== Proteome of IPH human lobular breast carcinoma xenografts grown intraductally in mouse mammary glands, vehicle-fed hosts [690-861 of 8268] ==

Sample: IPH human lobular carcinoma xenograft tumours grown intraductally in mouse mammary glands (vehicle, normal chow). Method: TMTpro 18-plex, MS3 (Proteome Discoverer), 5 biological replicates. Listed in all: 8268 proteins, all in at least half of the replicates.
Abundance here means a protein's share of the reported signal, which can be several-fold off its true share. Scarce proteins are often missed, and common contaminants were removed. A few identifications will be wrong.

  ELAPOR1, Endosome/lysosome-associated apoptosis and autophagy regulator 1 [Q6UXG2] from Homo sapiens  330 ppm
  Hadha, Trifunctional enzyme subunit alpha, mitochondrial [Q8BMS1] from Mus musculus  330 ppm
  Itgam, Integrin alpha-M [P05555] from Mus musculus  330 ppm
  AIF1L, Allograft inflammatory factor 1-like [Q9BQI0] from Homo sapiens  330 ppm
  EPS8L1, Epidermal growth factor receptor kinase substrate 8-like protein 1 [Q8TE68] from Homo sapiens  330 ppm
  Palm, Paralemmin-1 [Q9Z0P4] from Mus musculus  330 ppm
  EIF2AK2, Interferon-induced, double-stranded RNA-activated protein kinase [P19525] from Homo sapiens  330 ppm
  IDH1, Isocitrate dehydrogenase [NADP] cytoplasmic [O75874] from Homo sapiens  330 ppm
  FNBP1L, Formin-binding protein 1-like [Q5T0N5] from Homo sapiens  330 ppm
  COG2, Conserved oligomeric Golgi complex subunit 2 [Q14746] from Homo sapiens  330 ppm
  EIF2B1, Translation initiation factor eIF2B subunit alpha [Q14232] from Homo sapiens  330 ppm
  RAP1B, Ras-related protein Rap-1b [P61224] from Homo sapiens  330 ppm
  PSMA1, Proteasome subunit alpha type-1 [P25786] from Homo sapiens  330 ppm
  EPHX1, Epoxide hydrolase 1 [P07099] from Homo sapiens  330 ppm
  TNPO1, Transportin-1 [Q92973] from Homo sapiens  330 ppm
  GPX4, Phospholipid hydroperoxide glutathione peroxidase GPX4 [P36969] from Homo sapiens  330 ppm
  Acbd3, Golgi resident protein GCP60 [Q8BMP6] from Mus musculus  330 ppm
  PARP1, Poly [ADP-ribose] polymerase 1 [P09874] from Homo sapiens  330 ppm
  EIF3E, Eukaryotic translation initiation factor 3 subunit E [P60228] from Homo sapiens  330 ppm
  CPSF6, Cleavage and polyadenylation specificity factor subunit 6 [Q16630] from Homo sapiens  330 ppm
  PFN2, Profilin-2 [P35080] from Homo sapiens  330 ppm
  Hsd17b4, Peroxisomal multifunctional enzyme type 2 [P51660] from Mus musculus  330 ppm
  PDCD6IP, Programmed cell death 6-interacting protein [Q8WUM4] from Homo sapiens  330 ppm
  Ace, Angiotensin-converting enzyme [P09470] from Mus musculus  330 ppm
  Lama2, Laminin subunit alpha-2 [Q60675] from Mus musculus  330 ppm
  HUWE1, E3 ubiquitin-protein ligase HUWE1 [Q7Z6Z7] from Homo sapiens  330 ppm
  MYL6, Myosin light polypeptide 6 [P60660] from Homo sapiens  330 ppm
  DYNC1I2, Cytoplasmic dynein 1 intermediate chain 2 [Q13409] from Homo sapiens  320 ppm
  HK1, Hexokinase-1 [P19367] from Homo sapiens  320 ppm
  FAM114A1, Protein NOXP20 [Q8IWE2] from Homo sapiens  320 ppm
  RPS20, Small ribosomal subunit protein uS10 [P60866] from Homo sapiens  320 ppm
  LMNB2, Lamin-B2 [Q03252] from Homo sapiens  320 ppm
  TUFM, Elongation factor Tu, mitochondrial [P49411] from Homo sapiens  320 ppm
  AARS1, Alanine--tRNA ligase, cytoplasmic [P49588] from Homo sapiens  320 ppm
  COG7, Conserved oligomeric Golgi complex subunit 7 [P83436] from Homo sapiens  320 ppm
  Raly, RNA-binding protein Raly [Q64012] from Mus musculus  320 ppm
  ZFR, Zinc finger RNA-binding protein [Q96KR1] from Homo sapiens  320 ppm
  CKAP5, Cytoskeleton-associated protein 5 [Q14008] from Homo sapiens  320 ppm
  Ckap4, Cytoskeleton-associated protein 4 [Q8BMK4] from Mus musculus  320 ppm
  NASP, Nuclear autoantigenic sperm protein [P49321] from Homo sapiens  320 ppm
  FAH, Fumarylacetoacetase [P16930] from Homo sapiens  320 ppm
  PBDC1, Protein PBDC1 [Q9BVG4] from Homo sapiens  320 ppm
  RAB8A, Ras-related protein Rab-8A [P61006] from Homo sapiens  320 ppm
  UBA2, SUMO-activating enzyme subunit 2 [Q9UBT2] from Homo sapiens  320 ppm
  SYNE2, Nesprin-2 [Q8WXH0] from Homo sapiens  320 ppm
  RPL17, Large ribosomal subunit protein uL22 [P18621] from Homo sapiens  320 ppm
  SMCHD1, Structural maintenance of chromosomes flexible hinge domain-containing protein 1 [A6NHR9] from Homo sapiens  320 ppm
  RPS18, Small ribosomal subunit protein uS13 [P62269] from Homo sapiens  320 ppm
  SDHA, Succinate dehydrogenase [ubiquinone] flavoprotein subunit, mitochondrial [P31040] from Homo sapiens  320 ppm
  Psap, Prosaposin [Q61207] from Mus musculus  320 ppm
  CD44, CD44 antigen [P16070] from Homo sapiens  320 ppm
  Hyou1, Hypoxia up-regulated protein 1 [Q9JKR6] from Mus musculus  320 ppm
  FLOT1, Flotillin-1 [O75955] from Homo sapiens  320 ppm
  PTGES3, Prostaglandin E synthase 3 [Q15185] from Homo sapiens  320 ppm
  RPS7, Small ribosomal subunit protein eS7 [P62081] from Homo sapiens  320 ppm
  CDC5L, Cell division cycle 5-like protein [Q99459] from Homo sapiens  320 ppm
  PCK2, Phosphoenolpyruvate carboxykinase [GTP], mitochondrial [Q16822] from Homo sapiens  320 ppm
  Gda, Guanine deaminase [Q9R111] from Mus musculus  320 ppm
  SUGP1, SURP and G-patch domain-containing protein 1 [Q8IWZ8] from Homo sapiens  320 ppm
  ZRANB2, Zinc finger Ran-binding domain-containing protein 2 [O95218] from Homo sapiens  320 ppm
  Uba1, Ubiquitin-like modifier-activating enzyme 1 [Q02053] from Mus musculus  320 ppm
  ZMPSTE24, CAAX prenyl protease 1 homolog [O75844] from Homo sapiens  320 ppm
  TOR1AIP1, Torsin-1A-interacting protein 1 [Q5JTV8] from Homo sapiens  320 ppm
  PCCB, Propionyl-CoA carboxylase beta chain, mitochondrial [P05166] from Homo sapiens  320 ppm
  Taok3, Serine/threonine-protein kinase TAO3 [Q8BYC6] from Mus musculus  320 ppm
  IVD, Isovaleryl-CoA dehydrogenase, mitochondrial [P26440] from Homo sapiens  320 ppm
  HMGN5, High mobility group nucleosome-binding domain-containing protein 5 [P82970] from Homo sapiens  310 ppm
  TP53I11, Tumor protein p53-inducible protein 11 [O14683] from Homo sapiens  310 ppm
  EXOC2, Exocyst complex component 2 [Q96KP1] from Homo sapiens  310 ppm
  Cat, Catalase [P24270] from Mus musculus  310 ppm
  FARP1, FERM, ARHGEF and pleckstrin domain-containing protein 1 [Q9Y4F1] from Homo sapiens  310 ppm
  SKIC3, Superkiller complex protein 3 [Q6PGP7] from Homo sapiens  310 ppm
  PYCR1, Pyrroline-5-carboxylate reductase 1, mitochondrial [P32322] from Homo sapiens  310 ppm
  GTPBP4, GTP-binding protein 4 [Q9BZE4] from Homo sapiens  310 ppm
  HIP1, Huntingtin-interacting protein 1 [O00291] from Homo sapiens  310 ppm
  STK39, STE20/SPS1-related proline-alanine-rich protein kinase [Q9UEW8] from Homo sapiens  310 ppm
  Fbl, rRNA 2'-O-methyltransferase fibrillarin [P35550] from Mus musculus  310 ppm
  FABP6, Gastrotropin [P51161] from Homo sapiens  310 ppm
  Plin1, Perilipin-1 [Q8CGN5] from Mus musculus  310 ppm
  NCBP1, Nuclear cap-binding protein subunit 1 [Q09161] from Homo sapiens  310 ppm
  Siglec1, Sialoadhesin [Q62230] from Mus musculus  310 ppm
  Ago2, Protein argonaute-2 [Q8CJG0] from Mus musculus  310 ppm
  HNRNPA1, Heterogeneous nuclear ribonucleoprotein A1 [P09651] from Homo sapiens  310 ppm
  Nefm, Neurofilament medium polypeptide [P08553] from Mus musculus  310 ppm
  KLC2, Kinesin light chain 2 [Q9H0B6] from Homo sapiens  310 ppm
  OPLAH, 5-oxoprolinase [O14841] from Homo sapiens  310 ppm
  NSDHL, Sterol-4-alpha-carboxylate 3-dehydrogenase, decarboxylating [Q15738] from Homo sapiens  310 ppm
  NOP58, Nucleolar protein 58 [Q9Y2X3] from Homo sapiens  310 ppm
  PREP, Prolyl endopeptidase [P48147] from Homo sapiens  310 ppm
  NAXD, ATP-dependent (S)-NAD(P)H-hydrate dehydratase [Q8IW45] from Homo sapiens  310 ppm
  TWF1, Twinfilin-1 [Q12792] from Homo sapiens  310 ppm
  RPL31, Large ribosomal subunit protein eL31 [P62899] from Homo sapiens  310 ppm
  PPIB, Peptidyl-prolyl cis-trans isomerase B [P23284] from Homo sapiens  310 ppm
  Hmga1, High mobility group protein HMG-I/HMG-Y [P17095] from Mus musculus  310 ppm
  ACIN1, Apoptotic chromatin condensation inducer in the nucleus [Q9UKV3] from Homo sapiens  310 ppm
  ENAH, Protein enabled homolog [Q8N8S7] from Homo sapiens  310 ppm
  Anxa5, Annexin A5 [P48036] from Mus musculus  310 ppm
  Fgg, Fibrinogen gamma chain [Q8VCM7] from Mus musculus  310 ppm
  S100A8, Protein S100-A8 [P05109] from Homo sapiens  300 ppm
  COX5B, Cytochrome c oxidase subunit 5B, mitochondrial [P10606] from Homo sapiens  300 ppm
  Vim, Vimentin [P20152] from Mus musculus  300 ppm
  COQ9, Ubiquinone biosynthesis protein COQ9, mitochondrial [O75208] from Homo sapiens  300 ppm
  Cavin1, Caveolae-associated protein 1 [O54724] from Mus musculus  300 ppm
  ESYT1, Extended synaptotagmin-1 [Q9BSJ8] from Homo sapiens  300 ppm
  RTN4, Reticulon-4 [Q9NQC3] from Homo sapiens  300 ppm
  GPD2, Glycerol-3-phosphate dehydrogenase, mitochondrial [P43304] from Homo sapiens  300 ppm
  PTPN6, Tyrosine-protein phosphatase non-receptor type 6 [P29350] from Homo sapiens  300 ppm
  EIF4G2, Eukaryotic translation initiation factor 4 gamma 2 [P78344] from Homo sapiens  300 ppm
  SPINT2, Kunitz-type protease inhibitor 2 [O43291] from Homo sapiens  300 ppm
  Etfa, Electron transfer flavoprotein subunit alpha, mitochondrial [Q99LC5] from Mus musculus  300 ppm
  SCRIB, Protein scribble homolog [Q14160] from Homo sapiens  300 ppm
  SYAP1, Synapse-associated protein 1 [Q96A49] from Homo sapiens  300 ppm
  ACACA, Acetyl-CoA carboxylase 1 [Q13085] from Homo sapiens  300 ppm
  CHCHD4, Mitochondrial intermembrane space import and assembly protein 40 [Q8N4Q1] from Homo sapiens  300 ppm
  LMNA, Prelamin-A/C [P02545] from Homo sapiens  300 ppm
  PROM1, Prominin-1 [O43490] from Homo sapiens  300 ppm
  ITGAV, Integrin alpha-V [P06756] from Homo sapiens  300 ppm
  GTF3C4, General transcription factor 3C polypeptide 4 [Q9UKN8] from Homo sapiens  300 ppm
  ACADS, Short-chain specific acyl-CoA dehydrogenase, mitochondrial [P16219] from Homo sapiens  300 ppm
  UBE2N, Ubiquitin-conjugating enzyme E2 N [P61088] from Homo sapiens  300 ppm
  ACAA1, 3-ketoacyl-CoA thiolase, peroxisomal [P09110] from Homo sapiens  300 ppm
  GBA1, Lysosomal acid glucosylceramidase [P04062] from Homo sapiens  300 ppm
  CPT1A, Carnitine O-palmitoyltransferase 1, liver isoform [P50416] from Homo sapiens  300 ppm
  QRSL1, Glutamyl-tRNA(Gln) amidotransferase subunit A, mitochondrial [Q9H0R6] from Homo sapiens  300 ppm
  Acadvl, Very long-chain specific acyl-CoA dehydrogenase, mitochondrial [P50544] from Mus musculus  300 ppm
  Gnas, Guanine nucleotide-binding protein G(s) subunit alpha isoforms XLas [Q6R0H7] from Mus musculus  300 ppm
  IVL, Involucrin [P07476] from Homo sapiens  300 ppm
  UQCRH, Cytochrome b-c1 complex subunit 6, mitochondrial [P07919] from Homo sapiens  300 ppm
  FUCA2, Plasma alpha-L-fucosidase [Q9BTY2] from Homo sapiens  300 ppm
  ACLY, ATP-citrate synthase [P53396] from Homo sapiens  300 ppm
  PNPO, Pyridoxine-5'-phosphate oxidase [Q9NVS9] from Homo sapiens  300 ppm
  TOM1L2, TOM1-like protein 2 [Q6ZVM7] from Homo sapiens  300 ppm
  ILVBL, 2-hydroxyacyl-CoA lyase 2 [A1L0T0] from Homo sapiens  300 ppm
  TRIP4, Activating signal cointegrator 1 [Q15650] from Homo sapiens  300 ppm
  RPS15A, Small ribosomal subunit protein uS8 [P62244] from Homo sapiens  300 ppm
  CLINT1, Clathrin interactor 1 [Q14677] from Homo sapiens  300 ppm
  CALB2, Calretinin [P22676] from Homo sapiens  290 ppm
  TXNDC17, Thioredoxin domain-containing protein 17 [Q9BRA2] from Homo sapiens  290 ppm
  Sh3glb2, Endophilin-B2 [Q8R3V5] from Mus musculus  290 ppm
  SDF4, 45 kDa calcium-binding protein [Q9BRK5] from Homo sapiens  290 ppm
  POLB, DNA polymerase beta [P06746] from Homo sapiens  290 ppm
  Cbx3, Chromobox protein homolog 3 [P23198] from Mus musculus  290 ppm
  AHCYL1, S-adenosylhomocysteine hydrolase-like protein 1 [O43865] from Homo sapiens  290 ppm
  NOP2, 28S rRNA (cytosine(4447)-C(5))-methyltransferase [P46087] from Homo sapiens  290 ppm
  ACSF2, Medium-chain acyl-CoA ligase ACSF2, mitochondrial [Q96CM8] from Homo sapiens  290 ppm
  Tkt, Transketolase [P40142] from Mus musculus  290 ppm
  GAK, Cyclin-G-associated kinase [O14976] from Homo sapiens  290 ppm
  LRATD2, Protein LRATD2 [Q96KN1] from Homo sapiens  290 ppm
  VCPIP1, Deubiquitinating protein VCPIP1 [Q96JH7] from Homo sapiens  290 ppm
  Ctsb, Cathepsin B [P10605] from Mus musculus  290 ppm
  SEC16A, Protein transport protein Sec16A [O15027] from Homo sapiens  290 ppm
  CALR, Calreticulin [P27797] from Homo sapiens  290 ppm
  DIDO1, Death-inducer obliterator 1 [Q9BTC0] from Homo sapiens  290 ppm
  YWHAQ, 14-3-3 protein theta [P27348] from Homo sapiens  290 ppm
  Aspn, Asporin [Q99MQ4] from Mus musculus  290 ppm
  USP24, Ubiquitin carboxyl-terminal hydrolase 24 [Q9UPU5] from Homo sapiens  290 ppm
  CAPN2, Calpain-2 catalytic subunit [P17655] from Homo sapiens  290 ppm
  FLII, Protein flightless-1 homolog [Q13045] from Homo sapiens  290 ppm
  Aldh9a1, 4-trimethylaminobutyraldehyde dehydrogenase [Q9JLJ2] from Mus musculus  290 ppm
  Ca1, Carbonic anhydrase 1 [P13634] from Mus musculus  290 ppm
  ATP6V1C1, V-type proton ATPase subunit C 1 [P21283] from Homo sapiens  290 ppm
  HID1, Protein HID1 [Q8IV36] from Homo sapiens  290 ppm
  Vps13c, Intermembrane lipid transfer protein VPS13C [Q8BX70] from Mus musculus  290 ppm
  Sptb, Spectrin beta chain, erythrocytic [P15508] from Mus musculus  290 ppm
  IFIT1, Antiviral innate immune response effector IFIT1 [P09914] from Homo sapiens  290 ppm
  SGTA, Small glutamine-rich tetratricopeptide repeat-containing protein alpha [O43765] from Homo sapiens  280 ppm
  SEC24D, Protein transport protein Sec24D [O94855] from Homo sapiens  280 ppm
  Tmed4, Transmembrane emp24 domain-containing protein 4 [Q8R1V4] from Mus musculus  280 ppm
  FAM83H, Protein FAM83H [Q6ZRV2] from Homo sapiens  280 ppm
  TFRC, Transferrin receptor protein 1 [P02786] from Homo sapiens  280 ppm
  SSR1, Translocon-associated protein subunit alpha [P43307] from Homo sapiens  280 ppm
  HEXA, Beta-hexosaminidase subunit alpha [P06865] from Homo sapiens  280 ppm